Homo sapiens DSCC1, Sister chromatid cohesion protein DCC1 [Q9BVC3]

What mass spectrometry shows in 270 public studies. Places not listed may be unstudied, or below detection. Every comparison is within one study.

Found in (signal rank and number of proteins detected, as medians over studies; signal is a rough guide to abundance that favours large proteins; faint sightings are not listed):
- colon cancer cells  rank 1000 of 6100 (1 study)
- Kasumi-1 cells  rank 1200 of 3000 (1 study)
- germinal vesicle oocytes  rank 2000 of 6000 (1 study)
- trophectoderm-like cells  rank 2700 of 8600 (1 study)
- SK-MEL-28 cells  rank 3100 of 11000 (1 study)
- 2-cell embryo  rank 2300 of 6100 (1 study)
- ovarian tumor  rank 2900 of 8900 (1 study)
- OCI-AML3 cells  rank 2100 of 4300 (1 study)
- SK-MEL-2 cells  rank 2700 of 6600 (1 study)
- K029A cells  rank 2700 of 6300 (1 study)
- Flp-In T-REx 293 cells  rank 3200 of 8300 (1 study)
- induced pluripotent stem cells  rank 3100 of 7800 (13 studies, middle half 2900 to 4100)
- SUM159PT cells  rank 2800 of 6400 (1 study)
- EBC-1 cells  rank 3000 of 7100 (1 study)
- KM12 cells  rank 3000 of 6700 (1 study)
- 1321N1 cells  rank 3800 of 11000 (1 study)
- SK-BR-3 cells  rank 2800 of 5600 (1 study)
- lymphoma cell lines  rank 3600 of 9100 (1 study)
- OCI-Ly1 cells  rank 3500 of 7900 (1 study)
- SNU-C5 cells (Homo sapiens with Escherichia coli)  rank 3700 of 9100 (1 study)
- SNU-C5 cells  rank 3500 of 8000 (1 study)
- HEL cells  rank 3000 of 5500 (1 study)
- HCT116 cells  rank 3200 of 6500 (20 studies, middle half 2800 to 3500)
- mobilized peripheral blood CD34+ cells  rank 3700 of 8300 (1 study)
- LPS141 cells  rank 3300 of 6600 (1 study)
- iPSC-derived neurons  rank 3300 of 6300 (2 studies, 2900 to 3700)
- LM2 cells  rank 3500 of 7400 (1 study)
- pluripotent stem cells  rank 3100 of 5600 (1 study)
- Hs 578T cells  rank 3100 of 5500 (1 study)
- HEK293T cells  rank 3600 of 7600 (13 studies, middle half 3200 to 4200)
- Jurkat cells  rank 3600 of 7500 (9 studies, middle half 2600 to 4100)
- HT-29 cells  rank 3800 of 8300 (4 studies, 530 to 4900)
- renal proximal tubular epithelial cells (Homo sapiens with BK polyomavirus)  rank 3700 of 7500 (1 study)
- JJN-3 cells  rank 3900 of 8400 (1 study)
- SCaBER cells  rank 3100 of 5400 (1 study)
- A375 cells  rank 3600 of 7400 (6 studies, 3100 to 4500)
- cancer cell lines  rank 3400 of 6600 (1 study)
- NCI-H2030 cells  rank 3200 of 5600 (2 studies, 3000 to 3400)
- U2OS cells  rank 3500 of 6600 (11 studies, middle half 3100 to 4200)
- iPS cells  rank 3600 of 7100 (2 studies, 2800 to 4500)
- renal proximal tubular epithelial cells  rank 3700 of 7500 (1 study)
- mammary epithelial and breast cancer cell lines  rank 2800 of 4300 (1 study)
- SU.86.86 cells  rank 3800 of 7900 (1 study)
- KG-1 cells  rank 3400 of 6000 (1 study)
- H1299 cells  rank 3800 of 7500 (2 studies, 3700 to 3900)
- HMy2.C1R cells  rank 3800 of 7700 (1 study)
- LNCaP AI cells  rank 3600 of 6700 (1 study)
- KYSE-270 cells  rank 4000 of 8300 (1 study)
- DLD-1 cells  rank 4300 of 9300 (2 studies, 4000 to 4600)
- NCI-H660 cells  rank 4300 of 9500 (1 study)
- prostate cancer cells  rank 4400 of 9600 (1 study)
- TEX cells  rank 3700 of 6800 (1 study)
- embryonic stem cells  rank 4200 of 9000 (3 studies, 3800 to 4300)
- vertebra bone marrow  rank 3300 of 5400 (1 study)
- RKO cells  rank 3800 of 7000 (3 studies, 3000 to 4200)
- THP-1 macrophages (Homo sapiens with Vaccinia virus)  rank 3800 of 7200 (1 study)
- A2780 cells  rank 3900 of 7300 (1 study)
- melanoma cells  rank 3900 of 7400 (1 study)
- iPSC-derived cardiomyocyte differentiation culture  rank 3000 of 4400 (1 study)
- HMC3 cells  rank 4100 of 8100 (2 studies, 3800 to 4500)
- CD4+ T cells  rank 4100 of 7700 (2 studies, 3800 to 4300)
- MFM223 and MDA-MB-231 cells  rank 3900 of 6900 (1 study)
- testis  rank 3500 of 5700 (1 study)
- MCF7 and T47D cells  rank 4000 of 7400 (1 study)
- iPSC-derived cardiomyocytes  rank 4300 of 8600 (2 studies, 4300 to 4400)
- RD cells  rank 4100 of 7700 (2 studies, 3100 to 5200)
- THP-1 macrophages  rank 4000 of 7100 (1 study)
- A431 cells  rank 4200 of 8000 (2 studies, 3300 to 5100)
- Ramos cells  rank 3800 of 6600 (3 studies, 2900 to 4100)
- KM12SM cells  rank 3900 of 6700 (1 study)
- HaCaT cells  rank 4400 of 8400 (3 studies, 4000 to 4800)
- LNCaP cells  rank 4200 of 7800 (2 studies, 3900 to 4500)
- H441 cells  rank 4200 of 7700 (2 studies, 3900 to 4400)
- MDA-MB-231-LM2 cells  rank 3600 of 5600 (1 study)
- LS180 cells  rank 5000 of 11000 (1 study)
- SK-N-BE(2) cells  rank 4200 of 7600 (1 study)
- BT-20 cells  rank 4300 of 8100 (1 study)
- MCF-7 cells  rank 4200 of 7600 (10 studies, middle half 3400 to 4800)
- SH-SY5Y cells  rank 4500 of 8900 (6 studies, 3700 to 5500)
- MDA-MB-231 cells  rank 4000 of 7000 (8 studies, middle half 3800 to 4900)
- K562 cells  rank 4200 of 7400 (8 studies, middle half 3700 to 4600)
- RC-K8 cells  rank 4300 of 7800 (1 study)
- Huh7 cells  rank 4400 of 8200 (5 studies, 3200 to 5600)
- LP-1 cells  rank 4400 of 8100 (1 study)
- NALM-6 cells  rank 4400 of 8100 (1 study)
- H460 cells  rank 4000 of 6500 (1 study)
- HT-1080 cells  rank 4500 of 8500 (2 studies)
- KG-1a cells  rank 3800 of 6000 (1 study)
- T-REx-293 cells  rank 4700 of 8900 (1 study)
- HaCaT cells (Homo sapiens with Human alphaherpesvirus 1)  rank 4000 of 6600 (1 study)
- MM.1S cells  rank 4100 of 7000 (3 studies, 3900 to 4500)
- AML cells  rank 3800 of 5700 (2 studies, 3300 to 4200)
- BE(2)-C cells  rank 4300 of 7400 (1 study)
- SaOS-2 cells  rank 3700 of 5400 (2 studies, 2600 to 4700)
- HEK293 cells  rank 4300 of 7500 (17 studies, middle half 3500 to 5400)
- OVCAR-8 cells  rank 4000 of 6300 (2 studies)
- HEK293T cells (Homo sapiens with Severe acute respiratory syndrome coronavirus 2)  rank 3600 of 5200 (1 study)
- PC-3 cells  rank 4400 of 7600 (3 studies, 4000 to 5800)
- U937 cells  rank 4200 of 6800 (2 studies, 3900 to 4400)
- IMR-90 cells  rank 4400 of 7500 (1 study)
- PNT1A cells  rank 3700 of 5300 (1 study)
- OECM-1 cells  rank 4100 of 6700 (1 study)
- AC16 cells  rank 4100 of 6500 (2 studies, 3800 to 4400)
- leukemic stem/progenitor cells  rank 4500 of 7800 (1 study)
- urothelial cells (Homo sapiens with BK polyomavirus)  rank 4400 of 7500 (1 study)
- MEL202 R625G-DEG cells  rank 4500 of 7900 (1 study)
- urothelial cells  rank 4400 of 7500 (1 study)
- 22Rv1 cells  rank 4000 of 6000 (4 studies, 2900 to 4400)
- embryoid bodies  rank 4400 of 7200 (1 study)
- SW620 cells  rank 4300 of 7000 (2 studies, 4000 to 4600)
- THP-1 cells  rank 4300 of 7100 (1 study)
- cultured breast cell line  rank 4300 of 6900 (1 study)
- SW480 cells  rank 4400 of 6900 (5 studies, 3000 to 4900)
- KBM-7 cells  rank 4600 of 7500 (1 study)
- LS1034 cells  rank 4700 of 7900 (1 study)
- MIA PaCa-2 cells  rank 4500 of 7400 (2 studies, 3400 to 5700)
- OPM-2 cells  rank 4800 of 8100 (1 study)
- iPSC-derived cardiac cells  rank 4400 of 6800 (1 study)
- DAOY cells  rank 4500 of 7000 (1 study)
- HAP1 cells  rank 4500 of 7100 (7 studies, 3700 to 5500)
- HFFF-TERT fibroblasts  rank 4500 of 6900 (2 studies, 3800 to 5300)
- hESC-derived organoids  rank 4600 of 7200 (1 study)
- T-ALL cells  rank 4700 of 7500 (1 study)
- SK-MEL-147 cells  rank 4900 of 8000 (1 study)
- colorectal cancer organoids  rank 4400 of 6400 (1 study)
- Merkel cell carcinoma xenograft tumor (Homo sapiens with Mus musculus)  rank 5700 of 11000 (1 study)
- HFFF-TERT fibroblasts (Homo sapiens with Vaccinia virus)  rank 4600 of 6900 (2 studies, 3900 to 5300)
- A549 cells  rank 5000 of 8100 (6 studies, 3500 to 6000)
- MV4-11 cells  rank 4800 of 7400 (3 studies, 2900 to 5000)
- neural progenitor cells  rank 4800 of 7500 (2 studies, 4500 to 5100)
- PANC-1 cells  rank 5200 of 8500 (2 studies, 4800 to 5500)
- MDA-MB-468 cells  rank 5900 of 11000 (1 study)
- MEG-01 cells  rank 4900 of 7400 (1 study)
- NCI-H929 cells  rank 5300 of 8500 (1 study)
- SW1990 cells  rank 4800 of 7000 (1 study)
- KM12C cells  rank 4700 of 6800 (1 study)
- 293T cells (Homo sapiens with Severe acute respiratory syndrome coronavirus 2)  rank 5000 of 7600 (1 study)
- NCI-H1568 cells  rank 4900 of 7200 (1 study)
- D283 Med cells  rank 5700 of 9600 (1 study)
- gastric cancer cell lines  rank 5100 of 7500 (1 study)
- 293T cells  rank 5100 of 7600 (1 study)
- colorectal tumor  rank 5900 of 10000 (1 study)
- HepG2 cells  rank 5500 of 8600 (2 studies, 5200 to 5900)
- U-87 MG cells  rank 5100 of 7400 (1 study)
- SW1463 cells  rank 5600 of 8600 (1 study)
- COR-L24 cells  rank 5700 of 8500 (1 study)
- foreskin fibroblasts  rank 5900 of 9000 (1 study)

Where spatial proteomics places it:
- nucleus  U2OS cells, NCI-H1568 cells, NCI-H1975 cells, NCI-H2009 cells, CFBE41o- cells

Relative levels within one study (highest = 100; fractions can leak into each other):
- HCC1954 cells 100, HCC70 cells 95, HCC1937 cells 79, MCF7 cells 78, down to HCC1187 cells 49
- embryonic stem cells 100, embryoid bodies 81, foreskin fibroblasts 50
- MOLT-3 cells 100, DND-41 cells 93, MOLT-4 cells 78, PF-382 cells 78, down to MN-60 cells 32
- SU.86.86 cells 100, KYSE-270 cells 90, COR-L24 cells 40, TT cells 22

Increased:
- 22Rv1 prostate cancer cells vs benign RWPE-1 cells, both in MEM, in human 22Rv1 prostate cancer cells vs human RWPE-1 benign prostate epithelial cells: 3× (n=3)
- thalidomide-degrader-resistant vs parental, in human A1847 ovarian cancer cells: 2.5× (n=4)
- EBV infection (4 days) vs uninfected, in primary B cells isolated from human peripheral blood and cultured: 10× (n=3)
- EBV infection (7 days) vs uninfected, in primary B cells isolated from human peripheral blood and cultured: 9.4× (n=3)
- EBV infection (14 days) vs uninfected, in primary B cells isolated from human peripheral blood and cultured: 8.6× (n=3)
- EBV infection (28 days) vs uninfected, in primary B cells isolated from human peripheral blood and cultured: 9.2× (n=3)
- MG132 vs DMSO in cysteine-free medium, in human HEK293T cells: 1.8× (n=4)
- iPSC 201B7 vs parental dermal fibroblasts, in human induced pluripotent stem cells 201B7 vs human dermal fibroblasts HDF1388 in culture: 22× (n=3)
- chronic BRAF-inhibitor resistant vs parental, both DMSO-treated, in human K029A melanoma cells: 1.3× (n=3)
- MALAT1 knockdown vs negative control, in human LM3 hepatocellular carcinoma cells: quantified only in MALAT1 knockdown (n=3)
- LNCaP prostate cancer cells vs benign RWPE-1 cells, both in MEM, in human LNCaP prostate cancer cells vs human RWPE-1 benign prostate epithelial cells: 2.6× (n=3)
- squamous cell carcinoma vs adenocarcinoma, in early-stage non-small cell lung cancer tumours: 1.5× (n=32)
- large cell carcinoma vs adenocarcinoma, in early-stage non-small cell lung cancer tumours: 1.5× (n=22)
- large cell neuroendocrine carcinoma vs adenocarcinoma, in early-stage non-small cell lung cancer tumours: 1.6× (n=10)
- long-term estrogen-deprived (LTED) vs parental, both serum-starved and unstimulated, in human MCF7 breast cancer cells: 1.8× (n=3)
- 500 nM brequinar (7 days) vs DMSO, in human PaTu-8902 pancreatic cancer cells: 1.3× (n=3)
- 5 uM brequinar (7 days) vs DMSO, in human PaTu-8902 pancreatic cancer cells: 1.5× (n=3)
- STAU1 knockdown vs control, in human RD embryonal rhabdomyosarcoma cells: 1.8× (n=3)
- temozolomide for 3 days vs untreated, in human U251 glioblastoma cells under continuous temozolomide treatment: 1.5× (n=5)
- temozolomide for 6 days vs untreated, in human U251 glioblastoma cells under continuous temozolomide treatment: 1.6× (n=5)

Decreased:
- gemcitabine plus JNK-IN-8 vs gemcitabine alone, in human A375 melanoma cells: 1.5× (n=3)
- bleomycin (60 ug/mL, 72 h) vs DMSO control, in human A549 lung adenocarcinoma cells: 1.8× (n=5)
- doxycycline-induced EWSR1-FLI1 knockdown vs untreated, in human A673 Ewing sarcoma cells with doxycycline-inducible EWSR1-FLI1 shRNA: 2× (n=3)
- tazemetostat vs DMSO, wild-type HIV-1 infection, in human CD4+ T cells infected in vitro with wild-type HIV-1: 1.7× (n=6)
- differentiated cells vs stem cells, in differentiated epithelial cells of human colon organoids grown in vitro vs stem cells of human colon organoids grown in vitro: 1.5× (n=3)
- cortical organoids (IDMA medium) vs undifferentiated iPSCs, in 10-week cortical organoids differentiated from human induced pluripotent stem cells vs human induced pluripotent stem cells (UCLiOO017-A-1 line): quantified only in iPSC (n=3)
- 14 days of differentiation (PBS) vs undifferentiated, in human neural stem cells differentiated in culture for 14 days vs human neural stem cells in culture: 3× (n=3)
- gefitinib-resistant HCC827/GR vs parental HCC827, in human HCC827 lung adenocarcinoma cells: 3.7× (n=3)
- chronic heat stress 39 °C for 1 day vs 37 °C, wild type, in human HEK293T cells: 1.5× (n=3)
- 14 days on 3D PDMS scaffolds vs day 0, in CD34-positive hematopoietic stem cells from mobilized peripheral blood of healthy donors, expanded in vitro: 1.5× (n=4)
- narciclasine (24 h) vs DMSO, in human HMC3 microglial cells: 1.8× (n=3)
- miR-940 overexpression vs control pre-miR transfection, in human HT-1080 fibrosarcoma cells: 1.6× (n=4)
- PHD2 and GSTP1 double knockout vs control, in human HT29 colorectal cancer cells: 2× (n=3)
- replicative senescent vs proliferative, in NP-40-insoluble fraction of human IMR90 lung fibroblasts: 2× (n=4)
- replicative senescent vs proliferative, both ATP-supplemented, in NP-40-insoluble fraction of human IMR90 lung fibroblasts: 1.9× (n=4)
- replicative senescent vs proliferative, in NP-40-soluble fraction of human IMR90 lung fibroblasts: 1.6× (n=4)
- replicative senescent vs proliferative, in total lysate of human IMR90 lung fibroblasts: 1.9× (n=4)
- Inflachromene (5 days) vs untreated, in proliferative early-passage human IMR90 lung fibroblasts: 4.1× (n=3)
- DMAG-17 (3 days) vs untreated, in proliferative early-passage human IMR90 lung fibroblasts: 1.6× (n=3)
- serum starvation (0.01% FBS, 1 day) vs complete medium, in proliferative early-passage human IMR90 lung fibroblasts: 3× (n=3)
- hydrogen peroxide (2 h, lysed 24 h later) vs untreated, in proliferative early-passage human IMR90 lung fibroblasts: 1.6× (n=3)
- induced hepatocytes vs iPSCs, both control, in induced hepatocytes differentiated from human iPSCs in culture vs human induced pluripotent stem cells: 8.2× (n=5)
- Ngn2-induced neurons (18 days) vs hiPSCs, in human hiPSC-derived Ngn2-induced neurons vs human hiPSCs: 25× (n=2)
- day 4 vs day 0 of neuronal differentiation, in H9 human embryonic stem cells differentiating into induced neurons by NGN2 induction: 1.3× (n=2)
- day 6 vs day 0 of neuronal differentiation, in H9 human embryonic stem cells differentiating into induced neurons by NGN2 induction: 1.5× (n=2)
- day 8 vs day 0 of neuronal differentiation, in H9 human embryonic stem cells differentiating into induced neurons by NGN2 induction: 1.7× (n=2)
- day 10 vs day 0 of neuronal differentiation, in H9 human embryonic stem cells differentiating into induced neurons by NGN2 induction: 1.9× (n=2)
- day 12 vs day 0 of neuronal differentiation, in H9 human embryonic stem cells differentiating into induced neurons by NGN2 induction: 2.1× (n=2)
- day 7 of neuronal induction vs undifferentiated iPSCs, in human iPSC-derived cells carrying doxycycline-inducible NGN2, cultured feeder-free: quantified only in iPSC (n=3)
- day 14 of neuronal induction vs undifferentiated iPSCs, in human iPSC-derived cells carrying doxycycline-inducible NGN2, cultured feeder-free: 4× (n=3)
- day 60 vs day 5 of maturation, wild type, in human iPSC-derived cardiomyocytes: quantified only in WT day 5 (n=3)
- day 17 of differentiation vs day 0, in human induced pluripotent stem cells differentiated into keratinocytes in culture: 2.8× (n=5)
- day 7 of neuronal differentiation vs undifferentiated iPSCs, in human KOLF2.1J iPSCs differentiated into neurons in culture: 7.8× (n=5)
- day 10 of neuronal differentiation vs undifferentiated iPSCs, in human KOLF2.1J iPSCs differentiated into neurons in culture: 28× (n=5)
- day 14 of neuronal differentiation vs undifferentiated iPSCs, in human KOLF2.1J iPSCs differentiated into neurons in culture: 20× (n=5)
- day 28 of neuronal differentiation vs undifferentiated iPSCs, in human KOLF2.1J iPSCs differentiated into neurons in culture: 10× (n=5)
- day 5 vs day 0 of doxycycline-induced NGN3 differentiation, in human NGN3-inducible iPSC-derived neurons (NGN3m line) differentiated in culture: 2.2× (n=3)
- day 5 vs day 3 of doxycycline-induced NGN3 differentiation, in human NGN3-inducible iPSC-derived neurons (NGN3m line) differentiated in culture: 1.8× (n=3)
- day 4 of differentiation vs day 0 iPSCs, in human Ff-I01 iPSCs differentiated into hepatocyte-like cells in 2D culture: 2.2× (n=2)
- day 7 of differentiation vs day 0 iPSCs, in human Ff-I01 iPSCs differentiated into hepatocyte-like cells in 2D culture: 3.1× (n=3)
- day 9 of differentiation vs day 0 iPSCs, in human Ff-I01 iPSCs differentiated into hepatocyte-like cells in 2D culture: 2.8× (n=3)
- day 11 of differentiation vs day 0 iPSCs, in human Ff-I01 iPSCs differentiated into hepatocyte-like cells in 2D culture: 3.5× (n=3); this study has 3 more such comparisons
- 10 nM R1881 vs ethanol vehicle, in human LNCaP cells grown in charcoal-stripped serum medium: 4× (n=3)
- palbociclib (7 days) vs DMSO, in serum-containing medium, in human MDA-MB-231 breast cancer cells: 2× (n=2)
- palbociclib (7 days) vs DMSO, serum-free medium for the last 24 h, in human MDA-MB-231 breast cancer cells: 1.8× (n=3)
- doxycycline-induced CTTN knockdown vs uninduced, in Mel-167 circulating melanoma tumor cell line with doxycycline-inducible CTTN shRNA: 2× (n=3)
- palbociclib (24 h) vs DMSO, in human MM.1S multiple myeloma cells: 1.3× (n=2)
- E14 (1 µM, 18 h) vs DMSO, in human MM.1S multiple myeloma cells: 1.8× (n=4)
- 100 nM crenolanib vs DMSO control, in human MOLM-14 acute myeloid leukemia cells: 1.4× (n=3)
- doxycycline-induced CDS2 knockout vs DMSO vehicle, in human OMM2.5 uveal melanoma cells expressing Cas9 with a doxycycline-inducible CDS2 sgRNA: 1.6× (n=3)
- RMC-7977 (168 h) vs DMSO, in human PANC-1 pancreatic cancer cells: 1.6× (n=3)
- day 59 duct-like organoids vs day 13 pancreatic progenitors, in pancreatic cells differentiated in vitro from human embryonic stem cell line HUES8: 1.5× (n=3)
- compound T (48 h) vs DMSO, in human PC3 cells: 1.9× (n=3)
- β-boswellic acid (50 µM, 48 h) vs untreated, in human PC-3 prostate cancer cells: 2.1× (n=3)
- doxycycline-induced EWSR1-FLI1 knockdown vs untreated, in human RD-ES Ewing sarcoma cells with doxycycline-inducible EWSR1-FLI1 shRNA: 2× (n=3)
- day 3 vs day 0 of neuronal induction, 2D culture, in human ReNcell neural stem cells differentiated into neurons: 1.7× (n=2)
- day 8 vs day 0 of neuronal induction, 2D culture, in human ReNcell neural stem cells differentiated into neurons: 3.1× (n=2)
- day 18 vs day 0 of neuronal induction, 2D culture, in human ReNcell neural stem cells differentiated into neurons: 3.2× (n=2)
- day 3 vs day 0 of neuronal induction, 3D culture, in human ReNcell neural stem cells differentiated into neurons: 2.9× (n=2); this study has 2 more such comparisons
- differentiated vs undifferentiated, wild type, in human SH-SY5Y neuroblastoma cells: 3.2× (n=3)
- differentiation for 10 days vs undifferentiated, wild type, in human SH-SY5Y neuroblastoma cells: 4.4× (n=3)
- Nutlin-3a (24 h) vs DMSO, in RFX7 knock-out cells, in human U2OS osteosarcoma cells: 1.7× (n=10)
- TBXT-inhibiting DARPin D4 vs control DARPin E3_5, both with non-targeting sgRNA, in human UM-Chor1 chordoma cells expressing Cas9: 2.9× (n=3)
- TBXT-inhibiting DARPin D4 vs control DARPin E3_5, both with IGFBP3 knockout, in human UM-Chor1 chordoma cells expressing Cas9: 2.9× (n=3)
- TA shRNA knockdown vs wild type (10 days), in human WaGa Merkel cell carcinoma cells: 1.7× (n=3)

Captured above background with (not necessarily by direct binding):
- PIH1D1 BioID vs EGFP BioID, with FBS, in streptavidin pull-downs of BioID-labelled proteins from human Flp-In T-REx 293 cells: quantified only in PIH1D1 FBS (n=3)
- PIH1D1 BioID vs EGFP BioID, starvation, in streptavidin pull-downs of BioID-labelled proteins from human Flp-In T-REx 293 cells: quantified only in PIH1D1 starved (n=3)
- Flag-YTHDC1 pull-down vs empty vector pull-down, in anti-FLAG pull-downs from human HEK293T cells: 3.6× (n=3)

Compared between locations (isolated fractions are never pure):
- cancer-associated fibroblasts vs cancer cell lines, in Homo sapiens: 2.7× lower (n=3)
- foreskin fibroblasts vs H9 embryonic stem cells, in Homo sapiens: 2× lower (n=3)
- foreskin fibroblasts vs HS980 embryonic stem cells, in Homo sapiens: 1.6× lower (n=3)
- immortalized HCMEC/D3 cells vs primary HBMVEC, in Homo sapiens: 1.8× higher (n=3)
- HCT116 vs HCT15 cells, both with BSA vehicle, in Homo sapiens: 1.7× higher (n=6)
- nuclear fraction vs cytoplasmic fraction, in Homo sapiens HEK293F cells: 2.9× higher (n=4)
- HepG2 cells vs PH5CH hepatocytes, in Homo sapiens: 2.7× lower (n=3)
- nucleus vs cytosol, in human neural stem cells: 1.7× lower (n=4)

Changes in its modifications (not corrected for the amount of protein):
- T100 phosphorylation (Q9BVC3): 30 min anti-IgM stimulation vs unstimulated, both with DMSO solvent, in human BL-2 Burkitt lymphoma cells: 1.4× higher (n=2)